== BCAS3 microtubule associated cell migration factor (BCAS3) in Macaca fascicularis [A0A7N9D5W3] ==

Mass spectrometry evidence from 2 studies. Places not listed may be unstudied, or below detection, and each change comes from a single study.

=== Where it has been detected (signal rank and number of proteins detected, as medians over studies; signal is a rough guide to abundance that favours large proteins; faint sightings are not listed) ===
cerebral cortex [rank 2200 of 5300 (1 study)]
spinal cord [rank 2400 of 5200 (1 study)]

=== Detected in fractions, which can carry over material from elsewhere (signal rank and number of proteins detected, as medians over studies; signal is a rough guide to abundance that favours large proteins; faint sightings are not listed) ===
cerebral cortex, synaptosomes [rank 920 of 7900 (1 study)]